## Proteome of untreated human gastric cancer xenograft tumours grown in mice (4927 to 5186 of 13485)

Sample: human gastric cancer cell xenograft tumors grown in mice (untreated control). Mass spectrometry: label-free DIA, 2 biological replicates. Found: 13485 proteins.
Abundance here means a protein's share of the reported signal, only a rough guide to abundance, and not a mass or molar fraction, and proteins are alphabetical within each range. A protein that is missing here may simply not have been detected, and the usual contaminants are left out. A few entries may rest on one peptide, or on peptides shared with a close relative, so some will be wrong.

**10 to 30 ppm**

| gene | name | matched species |
| --- | --- | --- |
| AAMP | Angio-associated migratory cell protein | Homo sapiens |
| Acads | Short-chain specific acyl-CoA dehydrogenase, mitochondrial | Mus musculus |
| ACBD5 | Acyl-CoA-binding domain-containing protein 5 | Homo sapiens |
| ACSS3 | Acyl-CoA synthetase short-chain family member 3, mitochondrial | Homo sapiens |
| Actn1 | Alpha-actinin-1 | Mus musculus |
| ACY1 | Aminoacylase-1 | Homo sapiens |
| ADAMTS1 | A disintegrin and metalloproteinase with thrombospondin motifs 1 | Homo sapiens |
| ADAT2 | tRNA-specific adenosine deaminase 2 | Homo sapiens |
| ADCK1 | AarF domain-containing protein kinase 1 | Homo sapiens |
| AGFG2 | Arf-GAP domain and FG repeat-containing protein 2 | Homo sapiens |
| AGPAT4 | 1-acyl-sn-glycerol-3-phosphate acyltransferase delta | Homo sapiens |
| AIDA | Axin interactor, dorsalization-associated protein | Homo sapiens |
| AMBRA1 | Activating molecule in BECN1-regulated autophagy protein 1 | Homo sapiens |
| ANKRD50 | Ankyrin repeat domain-containing protein 50 | Homo sapiens |
| ANKRD52 | Serine/threonine-protein phosphatase 6 regulatory ankyrin repeat subunit C | Homo sapiens |
| Anxa7 | Annexin A7 | Mus musculus |
| APPL2 | DCC-interacting protein 13-beta | Homo sapiens |
| Arhgap31 | Rho GTPase-activating protein 31 | Mus musculus |
| Atp2a2 | Sarcoplasmic/endoplasmic reticulum calcium ATPase 2 | Mus musculus |
| ATXN2 | Ataxin-2 | Homo sapiens |
| ATXN3 | Ataxin-3 | Homo sapiens |
| BAD | Bcl2-associated agonist of cell death | Homo sapiens |
| BCAM | Basal cell adhesion molecule | Homo sapiens |
| BCAR3 | Breast cancer anti-estrogen resistance protein 3 | Homo sapiens |
| BDH1 | D-beta-hydroxybutyrate dehydrogenase, mitochondrial | Homo sapiens |
| BMI1 | Polycomb complex protein BMI-1 | Homo sapiens |
| C2orf49 | Ashwin | Homo sapiens |
| C8g | Complement component C8 gamma chain | Mus musculus |
| C8orf33 | UPF0488 protein C8orf33 | Homo sapiens |
| C9orf78 | Splicing factor C9orf78 | Homo sapiens |
| CACNA2D1 | Voltage-dependent calcium channel subunit alpha-2/delta-1 | Homo sapiens |
| Casp1 | Caspase-1 | Mus musculus |
| CASP1 | Caspase-1 | Homo sapiens |
| CCDC186 | Coiled-coil domain-containing protein 186 | Homo sapiens |
| CCDC51 | Mitochondrial potassium channel | Homo sapiens |
| CDCA8 | Borealin | Homo sapiens |
| CDT1 | DNA replication factor Cdt1 | Homo sapiens |
| CENPH | Centromere protein H | Homo sapiens |
| CENPP | Centromere protein P | Homo sapiens |
| CHD6 | Chromodomain-helicase-DNA-binding protein 6 | Homo sapiens |
| CHTF18 | Chromosome transmission fidelity protein 18 homolog | Homo sapiens |
| CLSTN1 | Calsyntenin-1 | Homo sapiens |
| CMC4 | Cx9C motif-containing protein 4 | Homo sapiens |
| Cog3 | Conserved oligomeric Golgi complex subunit 3 | Mus musculus |
| COL1A1 | Collagen alpha-1(I) chain | Homo sapiens |
| COPZ2 | Coatomer subunit zeta-2 | Homo sapiens |
| Cpq | Carboxypeptidase Q | Mus musculus |
| Crat | Carnitine O-acetyltransferase | Mus musculus |
| Ctla2a | Protein CTLA-2-alpha | Mus musculus |
| Cyb5b | Cytochrome b5 type B | Mus musculus |
| CYBRD1 | Plasma membrane ascorbate-dependent reductase CYBRD1 | Homo sapiens |
| DDX11 | ATP-dependent DNA helicase DDX11 | Homo sapiens |
| Ddx3x | ATP-dependent RNA helicase DDX3X | Mus musculus |
| DENND1A | DENN domain-containing protein 1A | Homo sapiens |
| DENND4C | DENN domain-containing protein 4C | Homo sapiens |
| DIS3L | DIS3-like exonuclease 1 | Homo sapiens |
| DMAC2L | ATP synthase subunit s, mitochondrial | Homo sapiens |
| Dock8 | Dedicator of cytokinesis protein 8 | Mus musculus |
| DPH6 | Diphthine--ammonia ligase | Homo sapiens |
| DTX3L | E3 ubiquitin-protein ligase DTX3L | Homo sapiens |
| Dync1h1 | Cytoplasmic dynein 1 heavy chain 1 | Mus musculus |
| EHBP1L1 | EH domain-binding protein 1-like protein 1 | Homo sapiens |
| Elavl1 | ELAV-like protein 1 | Mus musculus |
| Ephx1 | Epoxide hydrolase 1 | Mus musculus |
| Eps15 | Epidermal growth factor receptor substrate 15 | Mus musculus |
| Esyt2 | Extended synaptotagmin-2 | Mus musculus |
| FAHD2A | Oxaloacetate tautomerase FAHD2A, mitochondrial | Homo sapiens |
| FAM120B | Constitutive coactivator of peroxisome proliferator-activated receptor gamma | Homo sapiens |
| FAM120C | Constitutive coactivator of PPAR-gamma-like protein 2 | Homo sapiens |
| FBXO7 | F-box only protein 7 | Homo sapiens |
| Fermt2 | Fermitin family homolog 2 | Mus musculus |
| FIG4 | Polyphosphoinositide phosphatase | Homo sapiens |
| Fkbp4 | Peptidyl-prolyl cis-trans isomerase FKBP4 | Mus musculus |
| FMNL2 | Formin-like protein 2 | Homo sapiens |
| GATM | Glycine amidinotransferase, mitochondrial | Homo sapiens |
| GLCE | D-glucuronyl C5-epimerase | Homo sapiens |
| GLMN | Glomulin | Homo sapiens |
| Gls | Glutaminase kidney isoform, mitochondrial | Mus musculus |
| Gmfg | Glia maturation factor gamma | Mus musculus |
| Gmppb | Mannose-1-phosphate guanylyltransferase catalytic subunit beta | Mus musculus |
| Gnl2 | Nucleolar GTP-binding protein 2 | Mus musculus |
| GOLGA1 | Golgin subfamily A member 1 | Homo sapiens |
| GRAMD2B | GRAM domain-containing protein 2B | Homo sapiens |
| GSK3A | Glycogen synthase kinase-3 alpha | Homo sapiens |
| GTF2H1 | General transcription factor IIH subunit 1 | Homo sapiens |
| GTPBP1 | GTP-binding protein 1 | Homo sapiens |
| GTPBP6 | Putative GTP-binding protein 6 | Homo sapiens |
| HABP4 | Intracellular hyaluronan-binding protein 4 | Homo sapiens |
| HAUS6 | HAUS augmin-like complex subunit 6 | Homo sapiens |
| Hdlbp | Vigilin | Mus musculus |
| Hgs | Hepatocyte growth factor-regulated tyrosine kinase substrate | Mus musculus |
| HLA-DRB1 | HLA class II histocompatibility antigen, DRB1 beta chain | Homo sapiens |
| Hnrnpul2 | Heterogeneous nuclear ribonucleoprotein U-like protein 2 | Mus musculus |
| Hspb6 | Heat shock protein beta-6 | Mus musculus |
| HYCC1 | Hyccin | Homo sapiens |
| HYI | Putative hydroxypyruvate isomerase | Homo sapiens |
| IRF9 | Interferon regulatory factor 9 | Homo sapiens |
| ITGA5 | Integrin alpha-5 | Homo sapiens |
| ITPK1 | Inositol-tetrakisphosphate 1-kinase | Homo sapiens |
| Itsn1 | Intersectin-1 | Mus musculus |
| JAK1 | Tyrosine-protein kinase JAK1 | Homo sapiens |
| KIAA0513 | Uncharacterized protein KIAA0513 | Homo sapiens |
| KIF1C | Kinesin-like protein KIF1C | Homo sapiens |
| KIF20A | Kinesin-like protein KIF20A | Homo sapiens |
| Kif5b | Kinesin-1 heavy chain | Mus musculus |
| Klhl41 | Kelch-like protein 41 | Mus musculus |
| KMT2B | Histone-lysine N-methyltransferase 2B | Homo sapiens |
| KNOP1 | Lysine-rich nucleolar protein 1 | Homo sapiens |
| KYAT1 | Kynurenine--oxoglutarate transaminase 1 | Homo sapiens |
| LEO1 | RNA polymerase-associated protein LEO1 | Homo sapiens |
| Lrpap1 | Alpha-2-macroglobulin receptor-associated protein | Mus musculus |
| Man2b1 | Lysosomal alpha-mannosidase | Mus musculus |
| MAP3K2 | Mitogen-activated protein kinase kinase kinase 2 | Homo sapiens |
| Mapk9 | Mitogen-activated protein kinase 9 | Mus musculus |
| MAPRE3 | Microtubule-associated protein RP/EB family member 3 | Homo sapiens |
| MCL1 | Induced myeloid leukemia cell differentiation protein Mcl-1 | Homo sapiens |
| Mki67 | Proliferation marker protein Ki-67 | Mus musculus |
| MPC2 | Mitochondrial pyruvate carrier 2 | Homo sapiens |
| MRPL22 | Large ribosomal subunit protein uL22m | Homo sapiens |
| MRPL41 | Large ribosomal subunit protein mL41 | Homo sapiens |
| MRPS11 | Small ribosomal subunit protein uS11m | Homo sapiens |
| MRPS30 | Large ribosomal subunit protein mL65 | Homo sapiens |
| MSH3 | DNA mismatch repair protein Msh3 | Homo sapiens |
| MSRB2 | Methionine-R-sulfoxide reductase B2, mitochondrial | Homo sapiens |
| MTHFSD | Methenyltetrahydrofolate synthase domain-containing protein | Homo sapiens |
| MTIF2 | Translation initiation factor IF-2, mitochondrial | Homo sapiens |
| MTMR1 | Phosphatidylinositol-3-phosphate phosphatase MTMR1 | Homo sapiens |
| MYD88 | Myeloid differentiation primary response protein MyD88 | Homo sapiens |
| MYO1F | Unconventional myosin-If | Homo sapiens |
| Myo1g | Unconventional myosin-Ig | Mus musculus |
| Naaa | N-acylethanolamine-hydrolyzing acid amidase | Mus musculus |
| NARS2 | Asparaginyl-tRNA synthetase | Homo sapiens |
| Nceh1 | Neutral cholesterol ester hydrolase 1 | Mus musculus |
| Nckap1l | Nck-associated protein 1-like | Mus musculus |
| Ndufb6 | NADH dehydrogenase [ubiquinone] 1 beta subcomplex subunit 6 | Mus musculus |
| NDUFB7 | NADH dehydrogenase [ubiquinone] 1 beta subcomplex subunit 7 | Homo sapiens |
| NDUFB9 | NADH dehydrogenase [ubiquinone] 1 beta subcomplex subunit 9 | Homo sapiens |
| Ndufs1 | NADH-ubiquinone oxidoreductase 75 kDa subunit, mitochondrial | Mus musculus |
| NECAP1 | Adaptin ear-binding coat-associated protein 1 | Homo sapiens |
| NGDN | Neuroguidin | Homo sapiens |
| Nid2 | Nidogen-2 | Mus musculus |
| Nipsnap3b | Protein NipSnap homolog 3B | Mus musculus |
| Nsdhl | Sterol-4-alpha-carboxylate 3-dehydrogenase, decarboxylating | Mus musculus |
| Nsfl1c | NSFL1 cofactor p47 | Mus musculus |
| NSL1 | Kinetochore-associated protein NSL1 homolog | Homo sapiens |
| NSMCE1 | Non-structural maintenance of chromosomes element 1 homolog | Homo sapiens |
| NT5C3B | 7-methylguanosine phosphate-specific 5'-nucleotidase | Homo sapiens |
| NUDCD3 | NudC domain-containing protein 3 | Homo sapiens |
| NUDT19 | Acyl-coenzyme A diphosphatase NUDT19 | Homo sapiens |
| NUP58 | Nucleoporin p58/p45 | Homo sapiens |
| Oasl1 | 2'-5'-oligoadenylate synthase-like protein 1 | Mus musculus |
| ORC4 | Origin recognition complex subunit 4 | Homo sapiens |
| Pak2 | Serine/threonine-protein kinase PAK 2 | Mus musculus |
| PDCL | Phosducin-like protein | Homo sapiens |
| PDE4DIP | Myomegalin | Homo sapiens |
| Pdha1 | Pyruvate dehydrogenase E1 component subunit alpha, somatic form, mitochondrial | Mus musculus |
| Pepd | Xaa-Pro dipeptidase | Mus musculus |
| PHLDB1 | Pleckstrin homology-like domain family B member 1 | Homo sapiens |
| PIK3C3 | Phosphatidylinositol 3-kinase catalytic subunit type 3 | Homo sapiens |
| PIK3CA | Phosphatidylinositol 4,5-bisphosphate 3-kinase catalytic subunit alpha isoform | Homo sapiens |
| PIK3R4 | Phosphoinositide 3-kinase regulatory subunit 4 | Homo sapiens |
| PKN1 | Serine/threonine-protein kinase N1 | Homo sapiens |
| PLA2G15 | Lysosomal phospholipase A and acyltransferase | Homo sapiens |
| POFUT2 | GDP-fucose protein O-fucosyltransferase 2 | Homo sapiens |
| PPHLN1 | Periphilin-1 | Homo sapiens |
| Ppid | Peptidyl-prolyl cis-trans isomerase D | Mus musculus |
| PPOX | Protoporphyrinogen oxidase | Homo sapiens |
| Ppp1r13l | RelA-associated inhibitor | Mus musculus |
| PPP1R9B | Neurabin-2 | Homo sapiens |
| PPP4R3B | Serine/threonine-protein phosphatase 4 regulatory subunit 3B | Homo sapiens |
| PRKAB1 | 5'-AMP-activated protein kinase subunit beta-1 | Homo sapiens |
| PROS1 | Vitamin K-dependent protein S | Homo sapiens |
| Psma2 | Proteasome subunit alpha type-2 | Mus musculus |
| Psmb3 | Proteasome subunit beta type-3 | Mus musculus |
| Psmd1 | 26S proteasome non-ATPase regulatory subunit 1 | Mus musculus |
| PSMG4 | Proteasome assembly chaperone 4 | Homo sapiens |
| PTDSS2 | Phosphatidylserine synthase 2 | Homo sapiens |
| PUDP | Pseudouridine-5'-phosphatase | Homo sapiens |
| RAB31 | Ras-related protein Rab-31 | Homo sapiens |
| RAB6B | Ras-related protein Rab-6B | Homo sapiens |
| RABGGTA | Geranylgeranyl transferase type-2 subunit alpha | Homo sapiens |
| Rae1 | mRNA export factor | Mus musculus |
| RAF1 | RAF proto-oncogene serine/threonine-protein kinase | Homo sapiens |
| RAPGEF2 | Rap guanine nucleotide exchange factor 2 | Homo sapiens |
| RELL1 | RELT-like protein 1 | Homo sapiens |
| RETSAT | All-trans-retinol 13,14-reductase | Homo sapiens |
| RIN1 | Ras and Rab interactor 1 | Homo sapiens |
| RIOK1 | Serine/threonine-protein kinase RIO1 | Homo sapiens |
| RNF114 | E3 ubiquitin-protein ligase RNF114 | Homo sapiens |
| Rock2 | Rho-associated protein kinase 2 | Mus musculus |
| RP9 | Retinitis pigmentosa 9 protein | Homo sapiens |
| Rtcb | RNA-splicing ligase RtcB homolog | Mus musculus |
| Rufy3 | Protein RUFY3 | Mus musculus |
| SAAL1 | Protein SAAL1 | Homo sapiens |
| SARS2 | Serine--tRNA ligase, mitochondrial | Homo sapiens |
| SCAF4 | SR-related and CTD-associated factor 4 | Homo sapiens |
| SCD | Stearoyl-CoA desaturase | Homo sapiens |
| Sco2 | Protein SCO2 homolog, mitochondrial | Mus musculus |
| SDHAF4 | Succinate dehydrogenase assembly factor 4, mitochondrial | Homo sapiens |
| SERINC1 | Serine incorporator 1 | Homo sapiens |
| SERPINB9 | Serpin B9 | Homo sapiens |
| SKIC3 | Superkiller complex protein 3 | Homo sapiens |
| SLU7 | Pre-mRNA-splicing factor SLU7 | Homo sapiens |
| SLX9 | Ribosome biogenesis protein SLX9 homolog | Homo sapiens |
| Soat1 | Sterol O-acyltransferase 1 | Mus musculus |
| Sting1 | Stimulator of interferon genes protein | Mus musculus |
| STX12 | Syntaxin-12 | Homo sapiens |
| STXBP4 | Syntaxin-binding protein 4 | Homo sapiens |
| STXBP5 | Syntaxin-binding protein 5 | Homo sapiens |
| Sun1 | SUN domain-containing protein 1 | Mus musculus |
| Swap70 | Switch-associated protein 70 | Mus musculus |
| Tagln | Transgelin | Mus musculus |
| TBCE | Tubulin-specific chaperone E | Homo sapiens |
| Tcn2 | Transcobalamin-2 | Mus musculus |
| TEAD1 | Transcriptional enhancer factor TEF-1 | Homo sapiens |
| Themis2 | Protein THEMIS2 | Mus musculus |
| THY1 | Thy-1 membrane glycoprotein | Homo sapiens |
| TINF2 | TERF1-interacting nuclear factor 2 | Homo sapiens |
| Tlr7 | Toll-like receptor 7 | Mus musculus |
| TMED3 | Transmembrane emp24 domain-containing protein 3 | Homo sapiens |
| TMEM30A | Cell cycle control protein 50A | Homo sapiens |
| TMEM68 | DGAT1/2-independent enzyme synthesizing storage lipids | Homo sapiens |
| Tmod3 | Tropomodulin-3 | Mus musculus |
| TOM1L1 | TOM1-like protein 1 | Homo sapiens |
| TOR1B | Torsin-1B | Homo sapiens |
| TP53BP2 | Apoptosis-stimulating of p53 protein 2 | Homo sapiens |
| TPRG1L | Tumor protein p63-regulated gene 1-like protein | Homo sapiens |
| TRAPPC2L | Trafficking protein particle complex subunit 2-like protein | Homo sapiens |
| TRAPPC5 | Trafficking protein particle complex subunit 5 | Homo sapiens |
| TRIM21 | E3 ubiquitin-protein ligase TRIM21 | Homo sapiens |
| TRIM26 | Tripartite motif-containing protein 26 | Homo sapiens |
| Tsn | Translin | Mus musculus |
| TUBG2 | Tubulin gamma-2 chain | Homo sapiens |
| TXLNG | Gamma-taxilin | Homo sapiens |
| TYK2 | Non-receptor tyrosine-protein kinase TYK2 | Homo sapiens |
| UBE2S | Ubiquitin-conjugating enzyme E2 S | Homo sapiens |
| UBR1 | E3 ubiquitin-protein ligase UBR1 | Homo sapiens |
| Upp1 | Uridine phosphorylase 1 | Mus musculus |
| Ush1c | Harmonin | Mus musculus |
| USP36 | Ubiquitin carboxyl-terminal hydrolase 36 | Homo sapiens |
| USP54 | Ubiquitin carboxyl-terminal hydrolase 54 | Homo sapiens |
| UTP3 | Something about silencing protein 10 | Homo sapiens |
| VKORC1 | Vitamin K epoxide reductase complex subunit 1 | Homo sapiens |
| Vps13c | Intermembrane lipid transfer protein VPS13C | Mus musculus |
| VPS37B | Vacuolar protein sorting-associated protein 37B | Homo sapiens |
| VPS39 | Vam6/Vps39-like protein | Homo sapiens |
| VPS41 | Vacuolar protein sorting-associated protein 41 homolog | Homo sapiens |
| WARS2 | Tryptophan--tRNA ligase, mitochondrial | Homo sapiens |
| WDFY2 | WD repeat and FYVE domain-containing protein 2 | Homo sapiens |
| WDR13 | WD repeat-containing protein 13 | Homo sapiens |
| WDR81 | WD repeat-containing protein 81 | Homo sapiens |
| Wipf1 | WAS/WASL-interacting protein family member 1 | Mus musculus |
| WRAP53 | Telomerase Cajal body protein 1 | Homo sapiens |
| XIRP2 | Xin actin-binding repeat-containing protein 2 | Homo sapiens |
| YJU2 | Splicing factor YJU2 | Homo sapiens |
| ZCRB1 | Zinc finger CCHC-type and RNA-binding motif-containing protein 1 | Homo sapiens |
| ZNF148 | Zinc finger protein 148 | Homo sapiens |
| Zwilch | Protein zwilch homolog | Mus musculus |
| ZWILCH | Protein zwilch homolog | Homo sapiens |
| ZZEF1 | Zinc finger ZZ-type and EF-hand domain-containing protein 1 | Homo sapiens |